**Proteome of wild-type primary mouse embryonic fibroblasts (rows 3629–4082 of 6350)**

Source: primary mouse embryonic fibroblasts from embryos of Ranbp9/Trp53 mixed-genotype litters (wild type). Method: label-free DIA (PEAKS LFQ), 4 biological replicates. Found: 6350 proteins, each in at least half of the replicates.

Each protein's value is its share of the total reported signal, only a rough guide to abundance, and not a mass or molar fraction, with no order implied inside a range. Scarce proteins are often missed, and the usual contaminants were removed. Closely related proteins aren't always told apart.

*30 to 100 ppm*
- 4930544G11Rik RIKEN cDNA 4930544G11 gene [Q9CR99]
- Aamp Angio-associated migratory cell protein [Q3TJ22]
- Abcb7 Iron-sulfur clusters transporter ABCB7, mitochondrial [Q61102]
- Abr Active breakpoint cluster region-related protein [Q5SSL4]
- Abt1 Activator of basal transcription 1 [Q9QYL7]
- Acap2 Arf-GAP with coiled-coil, ANK repeat and PH domain-containing protein 2 [Q6ZQK5]
- Acbd5 Acyl-CoA-binding domain-containing protein 5 [Q5XG73]
- Acot3 Acyl-coenzyme A thioesterase 3 [Q9QYR7]
- Acot8 Acyl-coenzyme A thioesterase 8 [P58137]
- Acox1 Peroxisomal acyl-coenzyme A oxidase 1 [Q9R0H0]
- Acp6 Lysophosphatidic acid phosphatase type 6 [Q8BP40]
- Acyp1 Acylphosphatase-1 [P56376]
- Adnp2 Activity-dependent neuroprotector homeobox protein 2 [Q8CHC8]
- Ahcyl1 S-adenosylhomocysteine hydrolase-like protein 1 [Q80SW1]
- Ak4 Adenylate kinase 4, mitochondrial [Q9WUR9]
- Ak5 Adenylate kinase isoenzyme 5 [Q920P5]
- Aldh6a1 Methylmalonate-semialdehyde/malonate-semialdehyde dehydrogenase [acylating], mitochondrial [Q9EQ20]
- Alg8 Dolichyl pyrophosphate Glc1Man9GlcNAc2 alpha-1,3-glucosyltransferase [Q6P8H8]
- Amdhd2 N-acetylglucosamine-6-phosphate deacetylase [Q8JZV7]
- Ampd3 AMP deaminase 3 [O08739]
- Anapc5 Anaphase-promoting complex subunit 5 [Q8BTZ4]
- Anapc7 Anaphase-promoting complex subunit 7 [Q9WVM3]
- Arb2a Cotranscriptional regulator ARB2A [Q3TNH5]
- Arf2 ADP-ribosylation factor 2 [Q8BSL7]
- Arl15 ADP-ribosylation factor-like protein 15 [Q8BGR6]
- Arl2 ADP-ribosylation factor-like protein 2 [Q9D0J4]
- Armc1 Armadillo repeat-containing protein 1 [Q9D7A8]
- Arpc1a Actin-related protein 2/3 complex subunit 1A [Q9R0Q6]
- Aspscr1 Tether containing UBX domain for GLUT4 [Q8VBT9]
- Atg7 Ubiquitin-like modifier-activating enzyme ATG7 [Q9D906]
- Atn1 Atrophin-1 [O35126]
- Atp2c1 Calcium-transporting ATPase type 2C member 1 [Q80XR2]
- AW551984 von Willebrand factor A domain-containing protein 5A [Q8BGF0]
- B3glct Beta-1,3-glucosyltransferase [Q8BHT6]
- Bag1 BAG family molecular chaperone regulator 1 [Q60739]
- Bckdha 2-oxoisovalerate dehydrogenase subunit alpha, mitochondrial [P50136]
- Bcl2l1 Bcl-2-like protein 1 [Q64373]
- Bcl7c B-cell CLL/lymphoma 7 protein family member C [O08664]
- Bcl9l B-cell CLL/lymphoma 9-like protein [Q67FY2]
- Bicd1 Protein bicaudal D homolog 1 [Q8BR07]
- Bphl Serine hydrolase BPHL [Q8R164]
- Brap BRCA1-associated protein [Q99MP8]
- Brd2 Bromodomain-containing protein 2 [Q7JJ13]
- Bst2 Bone marrow stromal antigen 2 [Q8R2Q8]
- Bud23 18S rRNA (guanine-N(7))-methyltransferase [Q9CY21]
- Cacna2d1 Voltage-dependent calcium channel subunit alpha-2/delta-1 [O08532]
- Cactin Splicing factor Cactin [Q9CS00]
- Camk1 Calcium/calmodulin-dependent protein kinase type 1 [Q91YS8]
- Cap2 Adenylyl cyclase-associated protein 2 [Q9CYT6]
- Ccdc12 Coiled-coil domain-containing protein 12 [Q8R344]
- Ccdc25 Coiled-coil domain-containing protein 25 [Q78PG9]
- Ccnh Cyclin-H [Q61458]
- Cdc27 Cell division cycle protein 27 homolog [A2A6Q5]
- Cdc42bpa Serine/threonine-protein kinase MRCK alpha [Q3UU96]
- Cdc42ep1 Cdc42 effector protein 1 [Q91W92]
- Cdh13 Cadherin-13 [Q9WTR5]
- Cdkal1 Threonylcarbamoyladenosine tRNA methylthiotransferase [Q91WE6]
- Cdkn1a Cyclin-dependent kinase inhibitor 1 [P39689]
- Cebpb CCAAT/enhancer-binding protein beta [P28033]
- Cemip2 Cell surface hyaluronidase [Q5FWI3]
- Cep170b Centrosomal protein of 170 kDa protein B [Q80U49]
- Cers6 Ceramide synthase 6 [Q8C172]
- Cert1 Ceramide transfer protein [Q9EQG9]
- Cfap20 Cilia- and flagella-associated protein 20 [Q8BTU1]
- Champ1 Chromosome alignment-maintaining phosphoprotein 1 [Q8K327]
- Chchd4 Mitochondrial intermembrane space import and assembly protein 40 [Q8VEA4]
- Chd1 Chromodomain-helicase-DNA-binding protein 1 [P40201]
- Chd8 Chromodomain-helicase-DNA-binding protein 8 [Q09XV5]
- Chsy1 Chondroitin sulfate synthase 1 [Q6ZQ11]
- Chtf18 Chromosome transmission fidelity protein 18 homolog [Q8BIW9]
- Chtop Chromatin target of PRMT1 protein [Q9CY57]
- Cip2a Protein CIP2A [Q8BWY9]
- Cks1b Cyclin-dependent kinases regulatory subunit 1 [P61025]
- Cks1brt Cyclin-dependent kinases regulatory subunit [Q3UNC9]
- Clcn3 H(+)/Cl(-) exchange transporter 3 [P51791]
- Clcn4 H(+)/Cl(-) exchange transporter 4 [Q61418]
- Cnbd2 Cyclic nucleotide-binding domain-containing protein 2 [Q9D5U8]
- Cnnm4 Metal transporter CNNM4 [Q69ZF7]
- Coasy Bifunctional coenzyme A synthase [Q9DBL7]
- Cog1 Conserved oligomeric Golgi complex subunit 1 [Q9Z160]
- Cog4 Conserved oligomeric Golgi complex subunit 4 [Q8R1U1]
- Col16a1 Collagen alpha-1(XVI) chain [Q8BLX7]
- Col4a5 Col4a5 protein [Q63ZW6]
- Colec12 Collectin-12 [Q8K4Q8]
- Coq6 Ubiquinone biosynthesis monooxygenase COQ6, mitochondrial [Q8R1S0]
- Cox20 Cytochrome c oxidase assembly protein COX20, mitochondrial [Q9D7J4]
- Crat Carnitine O-acetyltransferase [P47934]
- Creb1 Cyclic AMP-responsive element-binding protein 1 [Q01147]
- Crim1 Cysteine-rich motor neuron 1 protein [Q9JLL0]
- Crot Peroxisomal carnitine O-octanoyltransferase [Q9DC50]
- Csad Cysteine sulfinic acid decarboxylase [Q9DBE0]
- Csf1 Macrophage colony-stimulating factor 1 [P07141]
- Cul9 Cullin-9 [Q80TT8]
- Cwc22 Pre-mRNA-splicing factor CWC22 homolog [Q8C5N3]
- Cwc27 Spliceosome-associated protein CWC27 homolog [Q3TKY6]
- Cwf19l1 CWF19-like protein 1 [Q8CI33]
- Cyth1 Cytohesin-1 [Q9QX11]
- Dbr1 Lariat debranching enzyme [Q923B1]
- Dda1 DET1- and DDB1-associated protein 1 [Q9D9Z5]
- Ddx41 Probable ATP-dependent RNA helicase DDX41 [Q91VN6]
- Dennd2b DENN domain-containing protein 2B [Q924W7]
- Dennd4c DENN domain-containing protein 4C [A6H8H2]
- Dera Deoxyribose-phosphate aldolase [Q91YP3]
- Dhrsx Polyprenol dehydrogenase [Q8VBZ0]
- Dhx35 Probable ATP-dependent RNA helicase DHX35 [A2ACQ1]
- Dlg2 Disks large homolog 2 [Q91XM9]
- Dlg4 Disks large homolog 4 [Q62108]
- Dnajb12 DnaJ homolog subfamily B member 12 [Q9QYI4]
- Dnajb6 DnaJ homolog subfamily B member 6 [O54946]
- Dnajc19 Mitochondrial import inner membrane translocase subunit TIM14 [Q9CQV7]
- Dnm1 Dynamin-1 [P39053]
- Dnm3 Dynamin-3 [Q8BZ98]
- Dpm3 Dolichol-phosphate mannosyltransferase subunit 3 [Q9D1Q4]
- Dpp9 Dipeptidyl peptidase 9 [Q8BVG4]
- Dst Dystonin [Q91ZU6]
- Dusp3 Dual specificity protein phosphatase 3 [Q9D7X3]
- Dysf Dysferlin [Q9ESD7]
- Ears2 Nondiscriminating glutamyl-tRNA synthetase EARS2, mitochondrial [Q9CXJ1]
- Ecsit Evolutionarily conserved signaling intermediate in Toll pathway, mitochondrial [Q9QZH6]
- Efr3a Protein EFR3 homolog A [Q8BG67]
- Ehmt2 Histone-lysine N-methyltransferase EHMT2 [Q9Z148]
- Eif1 Eukaryotic translation initiation factor 1 [P48024]
- Eif1ad Probable RNA-binding protein EIF1AD [Q3THJ3]
- Eif1ad15 Eukaryotic translation initiation factor 4C [J3QNT6]
- Elac2 Zinc phosphodiesterase ELAC protein 2 [Q80Y81]
- Elp4 Elongator complex protein 4 [Q9ER73]
- Eml1 Echinoderm microtubule-associated protein-like 1 [Q05BC3]
- Eml4 Echinoderm microtubule-associated protein-like 4 [Q3UMY5]
- Enpp4 Bis(5'-adenosyl)-triphosphatase enpp4 [Q8BTJ4]
- Ercc6l DNA excision repair protein ERCC-6-like [Q8BHK9]
- Eri3 ERI1 exoribonuclease 3 [Q8C460]
- Exoc3 Exocyst complex component 3 [Q6KAR6]
- Exoc5 Exocyst complex component 5 [Q3TPX4]
- Exog Nuclease EXOG, mitochondrial [Q8C163]
- Exosc2 Exosome complex component RRP4 [Q8VBV3]
- Fam114a2 Protein FAM114A2 [Q8VE88]
- Fam3a Protein FAM3A [Q9D8T0]
- Fam50b Protein FAM50B [Q9WTJ8]
- Fat3 Protocadherin Fat 3 [Q8BNA6]
- Fbxl20 F-box/LRR-repeat protein 20 [Q9CZV8]
- Fbxo30 F-box only protein 30 [Q8BJL1]
- Fcho2 F-BAR domain only protein 2 [Q3UQN2]
- Fdft1 Squalene synthase [P53798]
- Fdxr NADPH:adrenodoxin oxidoreductase, mitochondrial [Q61578]
- Fmn1 Formin-1 [Q05860]
- Foxp4 Forkhead box protein P4 [Q9DBY0]
- Frmd8 FERM domain-containing protein 8 [Q3UFK8]
- Fsaf1 40S small subunit processome assembly factor 1 [Q8CIL4]
- Fuca1 Tissue alpha-L-fucosidase [Q99LJ1]
- Gabpa GA-binding protein alpha chain [Q00422]
- Galnt10 Polypeptide N-acetylgalactosaminyltransferase 10 [Q6P9S7]
- Galnt5 Polypeptide N-acetylgalactosaminyltransferase 5 [Q8C102]
- Galnt7 N-acetylgalactosaminyltransferase 7 [Q80VA0]
- Gfpt2 Glutamine--fructose-6-phosphate aminotransferase [isomerizing] 2 [Q9Z2Z9]
- Glce D-glucuronyl C5-epimerase [Q9EPS3]
- Gle1 mRNA export factor GLE1 [Q8R322]
- Glt8d1 Glycosyltransferase 8 domain-containing protein 1 [Q6NSU3]
- Gnai1 Guanine nucleotide-binding protein G(i) subunit alpha-1 [B2RSH2]
- Gnpda2 Glucosamine-6-phosphate deaminase 2 [Q9CRC9]
- Golga4 Golgin subfamily A member 4 [Q91VW5]
- Golm1 Golgi membrane protein 1 [Q91XA2]
- Gorasp1 Golgi reassembly-stacking protein 1 [Q91X51]
- Gphn Gephyrin [Q8BUV3]
- Gprc5a Retinoic acid-induced protein 3 [Q8BHL4]
- Gpx2 Glutathione peroxidase 2 [Q9JHC0]
- Grk3 G protein-coupled receptor kinase 3 [Q3UYH7]
- Gsk3a Glycogen synthase kinase-3 alpha [Q2NL51]
- Gtf2b Transcription initiation factor IIB [P62915]
- Gtf3c4 General transcription factor 3C polypeptide 4 [Q8BMQ2]
- H2-K1 H-2 class I histocompatibility antigen, K-B alpha chain [P01901]
- H2ac4 Histone H2A type 1-B [C0HKE1]
- Hbs1l HBS1-like protein [Q69ZS7]
- Hck Tyrosine-protein kinase HCK [P08103]
- Hddc2 5'-deoxynucleotidase HDDC2 [Q3SXD3]
- Hdgfl3 Hepatoma-derived growth factor-related protein 3 [Q9JMG7]
- Hdhd2 Haloacid dehalogenase-like hydrolase domain-containing protein 2 [Q3UGR5]
- Hectd3 E3 ubiquitin-protein ligase HECTD3 [Q3U487]
- Helb DNA helicase B [Q6NVF4]
- Helz2 3'-5' exoribonuclease HELZ2 [E9QAM5]
- Hsd17b8 (3R)-3-hydroxyacyl-CoA dehydrogenase [P50171]
- Hspa1l Heat shock 70 kDa protein 1-like [P16627]
- Htatsf1 17S U2 SnRNP complex component HTATSF1 [Q8BGC0]
- Htt Huntingtin [P42859]
- Icam1 Intercellular adhesion molecule 1 [P13597]
- Ifi30 Gamma-interferon-inducible lysosomal thiol reductase [Q9ESY9]
- Igsf8 Immunoglobulin superfamily member 8 [Q8R366]
- Il1rap Interleukin-1 receptor accessory protein [Q61730]
- Il6st Interleukin-6 receptor subunit beta [Q00560]
- Ints1 Integrator complex subunit 1 [Q6P4S8]
- Ints11 Integrator complex subunit 11 [Q9CWS4]
- Ints4 Integrator complex subunit 4 [Q8CIM8]
- Ints5 Integrator complex subunit 5 [Q8CHT3]
- Ints9 Integrator complex subunit 9 [Q8K114]
- Iqgap3 IQ motif containing GTPase activating protein 3 [F8VQ29]
- Iscu Iron-sulfur cluster assembly enzyme ISCU [Q9D7P6]
- Isg20l2 Interferon-stimulated 20 kDa exonuclease-like 2 [Q3U1G5]
- Isy1 Pre-mRNA-splicing factor ISY1 homolog [Q69ZQ2]
- Itga2 Integrin alpha-2 [Q62469]
- Itpr2 Inositol 1,4,5-trisphosphate-gated calcium channel ITPR2 [Q9Z329]
- Kct2 Keratinocyte-associated transmembrane protein 2 [Q8K201]
- Kctd10 BTB/POZ domain-containing adapter for CUL3-mediated RhoA degradation protein 3 [Q922M3]
- Kdm2a Lysine-specific demethylase 2A [P59997]
- Kdm4a Lysine-specific demethylase 4A [Q8BW72]
- Kif23 Kinesin-like protein KIF23 [E9Q5G3]
- Knop1 Lysine-rich nucleolar protein 1 [Q9Z2Q2]
- Lactb Serine beta-lactamase-like protein LACTB, mitochondrial [Q9EP89]
- Lamb2 Laminin subunit beta-2 [Q61292]
- Lcp1 Plastin-2 [Q61233]
- Lgals8 Galectin-8 [Q9JL15]
- Lix1l LIX1-like protein [Q8BQ89]
- Lonp2 Lon protease homolog 2, peroxisomal [Q9DBN5]
- Lrrc41 Leucine-rich repeat-containing protein 41 [Q8K1C9]
- Lrrk2 Leucine-rich repeat serine/threonine-protein kinase 2 [Q5S006]
- Lsg1 Large subunit GTPase 1 homolog [Q3UM18]
- Lsm14b Protein LSM14 homolog B [Q8CGC4]
- Ltv1 Protein LTV1 homolog [Q6NSQ7]
- Lztfl1 Leucine zipper transcription factor-like protein 1 [Q9JHQ5]
- Lzts2 Leucine zipper putative tumor suppressor 2 [Q91YU6]
- Mad1l1 Mitotic spindle assembly checkpoint protein MAD1 [Q9WTX8]
- Man1a1 Mannosyl-oligosaccharide 1,2-alpha-mannosidase IA [P45700]
- Manba Beta-mannosidase [Q8K2I4]
- Mcat Malonyl-CoA-acyl carrier protein transacylase, mitochondrial [Q8R3F5]
- Mdp1 Magnesium-dependent phosphatase 1 [Q9D967]
- Mettl13 eEF1A lysine and N-terminal methyltransferase [Q91YR5]
- Mff Mitochondrial fission factor [Q6PCP5]
- Mgrn1 E3 ubiquitin-protein ligase MGRN1 [Q9D074]
- Mier1 Mesoderm induction early response protein 1 [Q5UAK0]
- Morf4l1 Mortality factor 4-like protein 1 [P60762]
- Mrpl10 Large ribosomal subunit protein uL10m [Q3TBW2]
- Mrpl20 Large ribosomal subunit protein bL20m [Q9CQL4]
- Mrpl21 Large ribosomal subunit protein bL21m [Q9D1N9]
- Mrpl53 Large ribosomal subunit protein mL53 [Q9D1H8]
- Mrpl55 Large ribosomal subunit protein mL55 [Q9CZ83]
- Mrps18a Large ribosomal subunit protein mL66 [Q99N85]
- Mrps2 Small ribosomal subunit protein uS2m [Q924T2]
- Mrps21 Small ribosomal subunit protein bS21m [P58059]
- Mrrf Ribosome-recycling factor, mitochondrial [Q9D6S7]
- Mtarc1 Mitochondrial amidoxime-reducing component 1 [Q9CW42]
- Mtmr10 Myotubularin-related protein 10 [Q7TPM9]
- Mvk Mevalonate kinase [Q9R008]
- Myh14 Myosin-14 [Q6URW6]
- Myo5b Unconventional myosin-Vb [P21271]
- Myo7a Unconventional myosin-VIIa [P97479]
- Naa20 N-alpha-acetyltransferase 20 [P61600]
- Naga Alpha-N-acetylgalactosaminidase [Q9QWR8]
- Nbas Neuroblastoma amplified sequence [E9Q411]
- Ncdn Neurochondrin [Q9Z0E0]
- Nceh1 Neutral cholesterol ester hydrolase 1 [Q8BLF1]
- Ndrg1 Protein NDRG1 [Q62433]
- Ndufb1 NADH dehydrogenase [ubiquinone] 1 beta subcomplex subunit 1 [P0DN34]
- Ndufb2 NADH dehydrogenase [ubiquinone] 1 beta subcomplex subunit 2, mitochondrial [Q9CPU2]
- Nectin1 Nectin-1 [Q9JKF6]
- Nf1 Neurofibromin [Q04690]
- Nfatc4 Nuclear factor of activated T-cells, cytoplasmic 4 [Q8K120]
- Nfkb1 Nuclear factor NF-kappa-B p105 subunit [P25799]
- Nfyc Nuclear transcription factor Y subunit gamma [P70353]
- Nherf2 Na(+)/H(+) exchange regulatory cofactor NHE-RF2 [Q9JHL1]
- Nid2 Nidogen-2 [O88322]
- Noc3l Nucleolar complex protein 3 homolog [Q8VI84]
- Nop10 H/ACA ribonucleoprotein complex subunit 3 [Q9CQS2]
- Nradd Death domain-containing membrane protein NRADD [Q8CJ26]
- Nt5c3b 7-methylguanosine phosphate-specific 5'-nucleotidase [Q3UFY7]
- Nt5e 5'-nucleotidase [Q61503]
- Nudt19 Acyl-coenzyme A diphosphatase NUDT19 [P11930]
- Nudt2 Bis(5'-nucleosyl)-tetraphosphatase [asymmetrical] [P56380]
- Nudt9 ADP-ribose pyrophosphatase, mitochondrial [Q8BVU5]
- Nup43 Nucleoporin Nup43 [P59235]
- Or52m2 Olfactory receptor Olfr553 [Q7TRS6]
- Orc2 Origin recognition complex subunit 2 [Q60862]
- Ormdl2 ORM1-like protein 2 [Q9CQZ0]
- Osbpl2 Oxysterol-binding protein-related protein 2 [Q8BX94]
- Otud6b Deubiquitinase OTUD6B [Q8K2H2]
- Ovca2 Esterase OVCA2 [Q9D7E3]
- Pcm1 Pericentriolar material 1 protein [Q9R0L6]
- Pdcl Phosducin-like protein [Q9DBX2]
- Pdlim2 PDZ and LIM domain protein 2 [Q8R1G6]
- Pdpk1 3-phosphoinositide-dependent protein kinase 1 [Q9Z2A0]
- Pds5a Sister chromatid cohesion protein PDS5 homolog A [Q6A026]
- Pfdn5 Prefoldin subunit 5 [Q9WU28]
- Pggt1b Geranylgeranyl transferase type-1 subunit beta [Q8BUY9]
- Phc2 Polyhomeotic-like protein 2 [Q9QWH1]
- Phip PH-interacting protein [Q8VDD9]
- Pigu GPI-anchor transamidase component PIGU [Q8K358]
- Pip4k2c Phosphatidylinositol 5-phosphate 4-kinase type-2 gamma [Q91XU3]
- Pip5k1a Phosphatidylinositol 4-phosphate 5-kinase type-1 alpha [P70182]
- Plekhf1 Pleckstrin homology domain-containing family F member 1 [Q3TB82]
- Pola1 DNA polymerase alpha catalytic subunit [P33609]
- Pola2 DNA polymerase alpha subunit B [P33611]
- Polb DNA polymerase beta [Q8K409]
- Pold1 DNA polymerase delta catalytic subunit [P52431]
- Polr1d DNA-directed RNA polymerases I and III subunit RPAC2 [P97304]
- Polr1g DNA-directed RNA polymerase I subunit RPA34 [Q76KJ5]
- Pop4 Ribonuclease P protein subunit p29 [Q9CR08]
- Ppfia4 Protein tyrosine phosphatase, receptor type, f polypeptide (PTPRF),-interacting protein (liprin), alpha 4 [A0A087WPM2]
- Ppil2 RING-type E3 ubiquitin-protein ligase PPIL2 [Q9D787]
- Ppil3 Peptidyl-prolyl cis-trans isomerase-like 3 [Q9D6L8]
- Ppm1l Protein phosphatase 1L [Q8BHN0]
- Ppp1r11 E3 ubiquitin-protein ligase PPP1R11 [Q8K1L5]
- Ppp2cb Serine/threonine-protein phosphatase 2A catalytic subunit beta isoform [P62715]
- Ppp2r5e Serine/threonine-protein phosphatase 2A 56 kDa regulatory subunit epsilon isoform [Q61151]
- Ppp4r3b Serine/threonine-protein phosphatase 4 regulatory subunit 3B [Q922R5]
- Ppwd1 Peptidylprolyl isomerase domain and WD repeat-containing protein 1 [Q8CEC6]
- Prim2 DNA primase large subunit [P33610]
- Prpf40b Pre-mRNA-processing factor 40 homolog B [Q80W14]
- Prrx2 Paired mesoderm homeobox protein 2 [Q06348]
- Pten Phosphatidylinositol 3,4,5-trisphosphate 3-phosphatase and dual-specificity protein phosphatase PTEN [O08586]
- Ptges Prostaglandin E synthase [Q9JM51]
- Ptgs1 Prostaglandin G/H synthase 1 [P22437]
- Ptk2b Protein-tyrosine kinase 2-beta [Q9QVP9]
- Pum2 Pumilio homolog 2 [Q80U58]
- Pus10 tRNA pseudouridine synthase Pus10 [Q9D3U0]
- Pxdn Peroxidasin homolog [Q3UQ28]
- Pygo2 Pygopus 2 [Q3V113]
- Q9CYI0 Protein Njmu-R1
- Q9D937 Uncharacterized protein C11orf98 homolog
- Qrich1 Transcriptional regulator QRICH1 [Q3UA37]
- Qsox2 Sulfhydryl oxidase 2 [Q3TMX7]
- Qtrt1 Queuine tRNA-ribosyltransferase catalytic subunit 1 [Q9JMA2]
- Rab11fip5 Rab11 family-interacting protein 5 [Q8R361]
- Rab22a Ras-related protein Rab-22A [P35285]
- Rabggta Geranylgeranyl transferase type-2 subunit alpha [Q9JHK4]
- Rad23a UV excision repair protein RAD23 homolog A [P54726]
- Ranbp10 Ran-binding protein 10 [Q6VN19]
- Ranbp9 Ran-binding protein 9 [P69566]
- Rasa2 Ras GTPase-activating protein 2 [P58069]
- Rbbp6 E3 ubiquitin-protein ligase RBBP6 [P97868]
- Rbm42 RNA-binding protein 42 [Q91V81]
- Rbm5 RNA-binding protein 5 [Q91YE7]
- Rbm8a RNA-binding protein 8A [Q9CWZ3]
- Rbpj Recombining binding protein suppressor of hairless [P31266]
- Rcl1 RNA 3'-terminal phosphate cyclase-like protein [Q9JJT0]
- Rcor1 REST corepressor 1 [Q8CFE3]
- Rdh14 Retinol dehydrogenase 14 [Q9ERI6]
- Rfc1 Replication factor C subunit 1 [P35601]
- Rfc3 Replication factor C subunit 3 [Q8R323]
- Rgs19 Regulator of G-protein signaling 19 [Q9CX84]
- Rhod Rho-related GTP-binding protein RhoD [P97348]
- Riok1 Serine/threonine-protein kinase RIO1 [Q922Q2]
- Ripor1 Rho family-interacting cell polarization regulator 1 [Q68FE6]
- Rnf20 E3 ubiquitin-protein ligase BRE1A [Q5DTM8]
- Rpp38 Ribonuclease P protein subunit p38 [Q80UU2]
- Rprd2 Regulation of nuclear pre-mRNA domain-containing protein 2 [Q6NXI6]
- Rptor Regulatory-associated protein of mTOR [Q8K4Q0]
- Rsf1 Remodeling and spacing factor 1 [E9PWW9]
- Saal1 Protein SAAL1 [Q9D2C2]
- Samd4b Protein Smaug homolog 2 [Q80XS6]
- Scarb1 Scavenger receptor class B member 1 [Q61009]
- Scarf2 Scavenger receptor class F member 2 [P59222]
- Scfd2 Sec1 family domain-containing protein 2 [Q8BTY8]
- Scrib Protein scribble homolog [Q80U72]
- Scyl3 Protein-associating with the carboxyl-terminal domain of ezrin [Q9DBQ7]
- Sdcbp Syntenin-1 [O08992]
- Sdf2l1 Stromal cell-derived factor 2-like protein 1 [Q9ESP1]
- Sdhd Succinate dehydrogenase [ubiquinone] cytochrome b small subunit, mitochondrial [Q9CXV1]
- Selenoh Selenoprotein H [Q3UQA7]
- Selenoi Ethanolaminephosphotransferase 1 [Q80TA1]
- Selenot Thioredoxin reductase-like selenoprotein T [P62342]
- Serinc1 Serine incorporator 1 [Q9QZI8]
- Sestd1 SEC14 domain and spectrin repeat-containing protein 1 [Q80UK0]
- Setd7 Histone-lysine N-methyltransferase SETD7 [Q8VHL1]
- Sin3a Paired amphipathic helix protein Sin3a [Q60520]
- Slc11a2 Natural resistance-associated macrophage protein 2 [P49282]
- Slc12a3 Solute carrier family 12 member 3 [P59158]
- Slc35b1 Solute carrier family 35 member B1 [P97858]
- Slc35f6 Solute carrier family 35 member F6 [Q8VE96]
- Slc39a7 Zinc transporter SLC39A7 [Q31125]
- Slc4a2 Anion exchange protein 2 [P13808]
- Smap2 Stromal membrane-associated protein 2 [Q7TN29]
- Sms Spermine synthase [P97355]
- Smyd5 Protein-lysine N-trimethyltransferase SMYD5 [Q3TYX3]
- Snx15 Sorting nexin-15 [Q91WE1]
- Snx30 Sorting nexin-30 [Q8CE50]
- Spag7 Sperm-associated antigen 7 [Q7TNE3]
- Sra1 Steroid receptor RNA activator 1 [Q80VJ2]
- Srek1 Splicing regulatory glutamine/lysine-rich protein 1 [Q8BZX4]
- Srfbp1 Serum response factor-binding protein 1 [Q9CZ91]
- Stim2 Stromal interaction molecule 2 [P83093]
- Stk10 Serine/threonine-protein kinase 10 [O55098]
- Stk25 Serine/threonine-protein kinase 25 [Q9Z2W1]
- Stn1 CST complex subunit STN1 [Q8K2X3]
- Stom Stomatin [P54116]
- Sts Steryl-sulfatase [P50427]
- Stx6 Syntaxin-6 [Q9JKK1]
- Syvn1 E3 ubiquitin-protein ligase synoviolin [Q9DBY1]
- Tap2 Antigen peptide transporter 2 [P36371]
- Tapt1 Transmembrane anterior posterior transformation protein 1 [Q4VBD2]
- Tax1bp3 Tax1-binding protein 3 [Q9DBG9]
- Tbc1d1 TBC1 domain family member 1 [Q60949]
- Tbc1d23 TBC1 domain family member 23 [Q8K0F1]
- Tbc1d5 TBC1 domain family member 5 [Q80XQ2]
- Tbc1d8b TBC1 domain family member 8B [A3KGB4]
- Tbce Tubulin-specific chaperone E [Q8CIV8]
- Tbcel Tubulin-specific chaperone cofactor E-like protein [Q8C5W3]
- Tcaf2 TRPM8 channel-associated factor 2 [Q921K8]
- Tdrd7 Tudor domain-containing protein 7 [Q8K1H1]
- Tead1 Transcriptional enhancer factor TEF-1 [P30051]
- Tfam Transcription factor A, mitochondrial [P40630]
- Tgm2 Protein-glutamine gamma-glutamyltransferase 2 [P21981]
- Thyn1 Thymocyte nuclear protein 1 [Q91YJ3]
- Tinagl1 Tubulointerstitial nephritis antigen-like [Q99JR5]
- Tiprl TIP41-like protein [Q8BH58]
- Tk1 Thymidine kinase, cytosolic [P04184]
- Tll1 Tolloid-like protein 1 [Q62381]
- Tmem120a Transmembrane protein 120A [Q8C1E7]
- Tmem131 Transmembrane protein 131 [O70472]
- Tmem160 Transmembrane protein 160 [Q9D938]
- Tmem254 Transmembrane protein 254 [P0DN89]
- Tmem30b Cell cycle control protein 50B [Q8BHG3]
- Tmem59 Transmembrane protein 59 [Q9QY73]
- Tmem63a Mechanosensitive cation channel TMEM63A [Q91YT8]
- Tns2 Tensin-2 [Q8CGB6]
- Tom1l2 TOM1-like protein 2 [Q5SRX1]
- Tor1a Torsin-1A [Q9ER39]
- Tor3a Torsin-3A [Q9ER38]
- Tradd Tumor necrosis factor receptor type 1-associated DEATH domain protein [Q3U0V2]
- Trappc2l Trafficking protein particle complex subunit 2-like protein [Q9JME7]
- Trappc4 Trafficking protein particle complex subunit 4 [Q9ES56]
- Trim47 E3 ubiquitin-protein ligase TRIM47 [Q8C0E3]
- Trio Triple functional domain protein [Q0KL02]
- Trip10 Cdc42-interacting protein 4 [Q8CJ53]
- Trrap Transformation/transcription domain-associated protein [Q80YV3]
- Tspan31 Tetraspanin-31 [Q9CQ88]
- Ttll8 Protein monoglycylase TTLL8 [A4Q9F1]
- Twf2 Twinfilin-2 [Q9Z0P5]
- Ube2e2 Ubiquitin-conjugating enzyme E2 E2 [Q91W82]
- Ube2f NEDD8-conjugating enzyme UBE2F [Q9CY34]
- Ube2q1 Ubiquitin-conjugating enzyme E2 Q1 [Q7TSS2]
- Ube2s Ubiquitin-conjugating enzyme E2 S [Q921J4]
- Ubr7 Putative E3 ubiquitin-protein ligase UBR7 [Q8BU04]
- Uckl1 Uridine-cytidine kinase-like 1 [Q91YL3]
- Uggt2 UDP-glucose:glycoprotein glucosyltransferase 1 [E9Q4X2]
- Ugt1a7 UDP-glucuronosyltransferase 1A7 [Q6ZQM8]
- Upf2 Regulator of nonsense transcripts 2 [A2AT37]
- Urb1 Nucleolar pre-ribosomal-associated protein 1 [Q571H0]
- Usp16 Ubiquitin carboxyl-terminal hydrolase 16 [Q99LG0]
- Usp25 Ubiquitin carboxyl-terminal hydrolase 25 [P57080]
- Utp25 U3 small nucleolar RNA-associated protein 25 homolog [Q8BTT6]
- Vkorc1 Vitamin K epoxide reductase complex subunit 1 [Q9CRC0]
- Vmp1 Vacuole membrane protein 1 [Q99KU0]
- Vps13c Intermembrane lipid transfer protein VPS13C [Q8BX70]
- Vps35l VPS35 endosomal protein-sorting factor-like [Q8BWQ6]
- Vps39 Vam6/Vps39-like protein [Q8R5L3]
- Wdr4 tRNA (guanine-N(7)-)-methyltransferase non-catalytic subunit WDR4 [Q9EP82]
- Wdr46 WD repeat-containing protein 46 [Q9Z0H1]
- Xpnpep3 Xaa-Pro aminopeptidase 3 [B7ZMP1]
- Xpo4 Exportin-4 [Q9ESJ0]
- Xrcc1 DNA repair protein XRCC1 [Q60596]
- Yipf5 Protein YIPF5 [Q9EQQ2]
- Zbed6 Zinc finger BED domain-containing protein 6 [D2EAC2]
- Zc2hc1a Zinc finger C2HC domain-containing protein 1A [Q8BJH1]
- Zdhhc20 Palmitoyltransferase ZDHHC20 [Q5Y5T1]
- Zfp870 Zinc finger protein 870 [Q6NZJ3]
- Zmym2 Zinc finger MYM-type protein 2 [Q9CU65]
- Zmynd8 Zinc finger, MYND-type containing 8 [Q3U1M7]